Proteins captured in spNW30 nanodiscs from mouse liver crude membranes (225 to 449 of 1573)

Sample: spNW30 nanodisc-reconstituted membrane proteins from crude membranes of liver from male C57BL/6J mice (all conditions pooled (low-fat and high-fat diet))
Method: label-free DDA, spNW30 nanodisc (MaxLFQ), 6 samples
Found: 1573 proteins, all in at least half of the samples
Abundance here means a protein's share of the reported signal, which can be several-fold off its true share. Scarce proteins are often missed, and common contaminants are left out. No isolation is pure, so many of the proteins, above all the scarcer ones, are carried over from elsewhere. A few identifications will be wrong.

225. Pxmp2 [P42925] | 0.089%
226. Slc25a20 [Q9Z2Z6] | 0.089%
227. Hsd3b6 [O35469] | 0.089%
228. Cyp4a12a [Q91WL5] | 0.089%
229. Asgr2 [P24721] | 0.088%
230. Atp1a1 [Q8VDN2] | 0.088%
231. Dhrs1 [Q99L04] | 0.087%
232. Cyp2d11 [P24457] | 0.087%
233. Spcs2 [Q9CYN2] | 0.087%
234. Mogs [Q80UM7] | 0.086%
235. Vapa [Q9WV55] | 0.086%
236. Scarb2 [O35114] | 0.086%
237. Ndufb6 [Q3UIU2] | 0.085%
238. H2ac20 [Q64523] | 0.085%
239. Hacl1 [Q9QXE0] | 0.085%
240. Acadl [P51174] | 0.084%
241. Decr2 [Q9WV68] | 0.084%
242. Rps5 [P97461] | 0.084%
243. Ndufb3 [Q9CQZ6] | 0.083%
244. Slc10a1 [O08705] | 0.083%
245. Agxt2 [Q3UEG6] | 0.083%
246. Ahcy [P50247] | 0.083%
247. Surf4 [Q64310] | 0.083%
248. Rps16 [P14131] | 0.082%
249. Nat8f2 [Q8CHQ9] | 0.082%
250. Aqp1 [Q02013] | 0.081%
251. Rps17 [P63276] | 0.081%
252. Rps27 [Q6ZWU9] | 0.08%
253. Hsd17b11 [Q9EQ06] | 0.08%
254. Rps18 [P62270] | 0.079%
255. Mat1a [Q91X83] | 0.078%
256. Cyp3a13 [Q64464] | 0.078%
257. Gpx1 [P11352] | 0.078%
258. Fech [P22315] | 0.077%
259. Cct3 [P80318] | 0.077%
260. Acadvl [P50544] | 0.077%
261. Hspa8 [P63017] | 0.077%
262. Ndufa7 [Q9Z1P6] | 0.076%
263. Derl1 [Q99J56] | 0.076%
264. Tmed4 [Q8R1V4] | 0.076%
265. Lrrc59 [Q922Q8] | 0.076%
266. Sec61g [P60060] | 0.076%
267. Rps15a [P62245] | 0.075%
268. H2-K1 [P01901] | 0.075%
269. Rps3 [P62908] | 0.074%
270. Hsd3b4 [Q61767] | 0.074%, detected in 5 of 6
271. Tmem14c [Q9CQN6] | 0.073%
272. Rps29 [P62274] | 0.073%
273. Cyp3a11 [Q64459] | 0.073%
274. Rrbp1 [Q99PL5] | 0.073%
275. Apool [Q78IK4] | 0.073%
276. Rps11 [P62281] | 0.073%
277. Ndufb1 [P0DN34] | 0.072%
278. Cct7 [P80313] | 0.072%
279. Aldh1a1 [P24549] | 0.072%
280. Hm13 [Q9D8V0] | 0.072%
281. Rps25 [P62852] | 0.071%
282. Hsd17b12 [O70503] | 0.071%
283. Spcs1 [Q9D958] | 0.071%
284. Tuba4a [P68368] | 0.07%
285. Nsdhl [Q9R1J0] | 0.07%
286. Faah [O08914] | 0.07%
287. Aldh1l1 [Q8R0Y6] | 0.07%
288. Cct6a [P80317] | 0.069%
289. Cyp8b1 [O88962] | 0.069%
290. Ndufab1 [Q9CR21] | 0.069%
291. Slc25a1 [Q8JZU2] | 0.069%
292. Acaa2 [Q8BWT1] | 0.069%
293. Sfxn1 [Q99JR1] | 0.069%
294. Abcb11 [Q9QY30] | 0.068%
295. Mvp [Q9EQK5] | 0.068%
296. Mthfd1 [Q922D8] | 0.068%
297. Tmem30a [Q8VEK0] | 0.068%
298. Hsd3b7 [Q9EQC1] | 0.067%
299. Atp1b1 [P14094] | 0.066%
300. Ndufa11 [Q9D8B4] | 0.066%
301. Vapb [Q9QY76] | 0.066%
302. Cd36 [Q08857] | 0.066%
303. Acox1 [Q9R0H0] | 0.066%
304. Tmed2 [Q9R0Q3] | 0.065%
305. Hspd1 [P63038] | 0.065%
306. Atp2a1 [Q8R429] | 0.065%, detected in 4 of 6
307. Cyp4f14 [Q9EP75] | 0.065%
308. Mal2 [Q8BI08] | 0.064%
309. Pdha1 [P35486] | 0.064%
310. Zmpste24 [Q80W54] | 0.064%
311. Mgll [O35678] | 0.064%
312. Hgd [O09173] | 0.063%
313. Sec22b [O08547] | 0.063%
314. Rbm25 [B2RY56] | 0.062%
315. Hsd17b6 [Q9R092] | 0.062%
316. Ehhadh [Q9DBM2] | 0.062%
317. Cyp2a5 [P20852] | 0.062%
318. Cyp2c40 [P56657] | 0.062%, detected in 3 of 6
319. Hacd3 [Q8K2C9] | 0.061%
320. Acaa1b [Q8VCH0] | 0.061%
321. Gnb2 [P62880] | 0.061%
322. Tubb4b [P68372] | 0.061%
323. Atl3 [Q91YH5] | 0.061%
324. Rps4x [P62702] | 0.06%
325. Ndufb2 [Q9CPU2] | 0.06%
326. Rps3a [P97351] | 0.06%
327. Amdhd1 [Q9DBA8] | 0.06%
328. Hsp90ab1 [P11499] | 0.059%
329. Sdhd [Q9CXV1] | 0.059%
330. Tm9sf3 [Q9ET30] | 0.059%
331. Rab1a [P62821] | 0.059%
332. Apoa1 [Q00623] | 0.059%
333. Gls2 [Q571F8] | 0.059%
334. Cers2 [Q924Z4] | 0.058%
335. Bckdhb [Q6P3A8] | 0.058%
336. Ugt2a1 [Q80X89] | 0.057%
337. Cct4 [P80315] | 0.057%
338. Mpdu1 [Q9R0Q9] | 0.057%
339. Tmed9 [Q99KF1] | 0.057%
340. Paqr9 [Q6TCG2] | 0.057%
341. Cyp2j5 [O54749] | 0.057%
342. Rpl23 [P62830] | 0.057%
343. Prodh2 [Q8VCZ9] | 0.056%
344. Hsd3b3 [P26150] | 0.056%
345. Cct5 [P80316] | 0.056%
346. Sec61a1 [P61620] | 0.056%
347. Cyp4a14 [O35728] | 0.056%
348. Cct8 [P42932] | 0.056%
349. Rpl38 [Q9JJI8] | 0.056%
350. Cyp2c23 [E9Q5K4] | 0.056%
351. Rps27l [Q6ZWY3] | 0.056%
352. Tcp1 [P11983] | 0.056%
353. Slc4a4 [O88343] | 0.056%
354. Slc31a1 [Q8K211] | 0.056%
355. Rplp1 [P47955] | 0.055%
356. Hsd17b2 [P51658] | 0.055%
357. Tmem19 [Q91W52] | 0.054%
358. Tm7sf2 [Q71KT5] | 0.054%
359. Vcp [Q01853] | 0.053%
360. Synj2bp [Q9D6K5] | 0.053%
361. Mybbp1a [Q7TPV4] | 0.053%
362. Pecr [Q99MZ7] | 0.053%
363. Prps1 [Q9D7G0] | 0.053%
364. Immt [Q8CAQ8] | 0.052%
365. Itgb1 [P09055] | 0.052%
366. Rab14 [Q91V41] | 0.052%
367. Rdh11 [Q9QYF1] | 0.052%
368. Nat8f1 [Q9JIZ0] | 0.052%
369. Acad9 [Q8JZN5] | 0.052%
370. Suclg1 [Q9WUM5] | 0.052%
371. Cyp4v2 [Q9DBW0] | 0.051%
372. Ces1 [Q8VCC2] | 0.051%
373. Pcyox1 [Q9CQF9] | 0.051%
374. Hspa9 [P38647] | 0.051%
375. Apoc1 [P34928] | 0.051%
376. Hnrnpl [Q8R081] | 0.051%
377. Sec23a [Q01405] | 0.05%
378. Dars1 [Q922B2] | 0.05%
379. Alad [P10518] | 0.05%
380. Rps12 [P63323] | 0.05%
381. Sigmar1 [O55242] | 0.049%
382. Man2b1 [O09159] | 0.049%
383. Man2a1 [P27046] | 0.049%
384. Tpp1 [O89023] | 0.049%
385. Cyp51a1 [Q8K0C4] | 0.049%
386. Ndufv3 [Q8BK30] | 0.048%
387. Dnajb11 [Q99KV1] | 0.048%
388. Pipox [Q9D826] | 0.048%
389. H2-D1 [P01899] | 0.047%
390. Gstp1 [P19157] | 0.047%
391. Tmem33 [Q9CR67] | 0.047%
392. Ociad2 [Q9D8W7] | 0.047%
393. Rps7 [P62082] | 0.047%
394. Pon2 [Q62086] | 0.047%
395. Spcs3 [Q6ZWQ7] | 0.047%
396. Mccc2 [Q3ULD5] | 0.047%
397. Rmdn2 [Q8BSE0] | 0.046%
398. Lamp2 [P17047] | 0.046%
399. Urah [Q9CRB3] | 0.046%
400. Acbd5 [Q5XG73] | 0.046%
401. Anxa6 [P14824] | 0.046%
402. Higd1a [Q9JLR9] | 0.046%
403. Slc22a27 [Q76M72] | 0.046%
404. Derl2 [Q8BNI4] | 0.046%
405. Apoc3 [P33622] | 0.045%
406. Cept1 [Q8BGS7] | 0.045%
407. Slco1a1 [Q9QXZ6] | 0.045%
408. Arf3 [P61205] | 0.045%
409. Pdhb [Q9D051] | 0.045%
410. Dpys [Q9EQF5] | 0.044%
411. Mtnd5 [P03921] | 0.044%
412. Acat1 [Q8QZT1] | 0.044%
413. Bckdha [P50136] | 0.044%
414. Slc35a3 [Q8R1T4] | 0.043%
415. Prxl2a [Q9CYH2] | 0.043%
416. Ugt1a9 [Q62452] | 0.043%
417. Scarb1 [Q61009] | 0.043%
418. Gldc [Q91W43] | 0.043%
419. Sacm1l [Q9EP69] | 0.043%
420. Sec11a [Q9R0P6] | 0.043%
421. Otc [P11725] | 0.043%
422. Dhx15 [O35286] | 0.043%, detected in 4 of 6
423. Nudt7 [Q99P30] | 0.042%
424. Gjb1 [P28230] | 0.042%
425. Sec61b [Q9CQS8] | 0.042%
426. Ganab [Q8BHN3] | 0.042%
427. Slc16a1 [P53986] | 0.042%
428. Agpat2 [Q8K3K7] | 0.042%
429. Rpl12 [P35979] | 0.041%
430. Slc25a42 [Q8R0Y8] | 0.041%
431. Slc25a11 [Q9CR62] | 0.041%
432. Pdia4 [P08003] | 0.041%
433. Tomm22 [Q9CPQ3] | 0.04%
434. Myh11 [O08638] | 0.04%
435. Emc7 [Q9EP72] | 0.04%
436. Slc25a15 [Q9WVD5] | 0.04%
437. Ca14 [Q9WVT6] | 0.04%
438. Gnai2 [P08752] | 0.04%
439. Myh8 [P13542] | 0.04%
440. Rhoa [Q9QUI0] | 0.04%
441. C3 [P01027] | 0.04%
442. Asl [Q91YI0] | 0.04%
443. Gnmt [Q9QXF8] | 0.04%
444. Apoo [Q9DCZ4] | 0.04%
445. Dnajc11 [Q5U458] | 0.04%
446. Rmdn3 [Q3UJU9] | 0.04%
447. Aldh2 [P47738] | 0.039%
448. Stbd1 [Q8C7E7] | 0.039%
449. Elovl2 [Q9JLJ4] | 0.039%